Sec-independent protein translocase protein TatA (tatA), Escherichia coli

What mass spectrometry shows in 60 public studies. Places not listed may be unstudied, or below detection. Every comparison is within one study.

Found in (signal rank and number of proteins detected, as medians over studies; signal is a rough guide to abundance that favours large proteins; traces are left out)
- cultured cells (Escherichia coli with Escherichia phage hildybeyeler) [#680 of 2400 (1 study)]
- cultured cells [#640 of 1800 (46 studies, middle half 450 to 940)]
- cultured cells (Escherichia coli with Escherichia virus T7) [#970 of 2700 (1 study)]
- biofilm [#940 of 2100 (2 studies, 890 to 980)]
- adhered cells [#670 of 1000 (1 study)]
- cultured cells (Escherichia coli with Piromyces finnis) [#970 of 1600 (1 study)]
- SNU-C5 cells (Homo sapiens with Escherichia coli) [#5600 of 9100 (1 study)]

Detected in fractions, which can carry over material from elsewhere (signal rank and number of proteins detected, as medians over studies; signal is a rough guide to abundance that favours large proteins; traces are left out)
- cultured cells, insoluble fraction [#150 of 1900 (1 study)]
- cultured cells, Tris/Triton X-100-soluble fraction [#130 of 820 (1 study)]
- cultured cells, outer membrane [#110 of 400 (1 study)]
- cultured cells, membrane vesicles, gradient fraction 5 [#290 of 2000 (1 study)]
- cultured cells, membrane vesicles, gradient fraction 6 [#340 of 2000 (1 study)]
- cultured cells, membranes [#340 of 1600 (2 studies, 320 to 350)]
- cultured cells, membrane vesicles, gradient fraction 4 [#450 of 2000 (1 study)]
- cultured cells, membrane vesicles, gradient fraction 7 [#460 of 2000 (1 study)]
- cultured cells, membrane vesicles, gradient fraction 8 [#570 of 2000 (1 study)]

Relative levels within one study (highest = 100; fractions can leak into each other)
- fractions of cultured cells: Tris/Triton X-100-soluble fraction 100, Tris/SDS-soluble fraction 8

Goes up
- periplasmic hGH production (DsbA signal peptide) vs empty vector [Escherichia coli W3110 Δrha cells carrying a rhamnose-inducible expression vector, grown in LB]: 1.7× (n=3)
- exponential phase vs lag phase [Escherichia coli K-12 DH5α cells grown in M9LB medium]: 1.7× (n=3)
- hfq deletion vs wild type [Escherichia coli K-12 MG1655 cells grown in Gutnick minimal medium and nitrogen-starved for 24 h]: 1.3× (n=3)
- EPEC-1 infection (2 h) vs uninfected [human SNU-C5 colorectal cancer cells]: 23× (n=2)
- EPEC-2 infection (2 h) vs uninfected [human SNU-C5 colorectal cancer cells]: 19× (n=2)
- EPEC-1 TirAA infection (2 h) vs uninfected [human SNU-C5 colorectal cancer cells]: 27× (n=2)

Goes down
- periplasmic hGH production (Hbp signal peptide) vs empty vector [Escherichia coli W3110 Δrha cells carrying a rhamnose-inducible expression vector, grown in LB]: 2.3× (n=3)

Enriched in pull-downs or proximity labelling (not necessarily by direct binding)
- His-tagged SecYEG pull-down vs untagged SecYEG control, without cross-linking [TALON pull-downs of membrane extracts from Escherichia coli BL21 cells overexpressing SecYEG]: 26× (n=4)
- PpiD-SPA pull-down vs control pull-down [anti-FLAG pull-downs of peptidisc-reconstituted membrane proteome from Escherichia coli K-12 cells]: 7.1× (n=6)
- DXPS-ABP 1 adduct pull-down vs biotin control [pull-downs from Escherichia coli MG1655 lysate with immobilized DXPS-ABP 1 adducts]: 5.6× (n=3, technical repeats)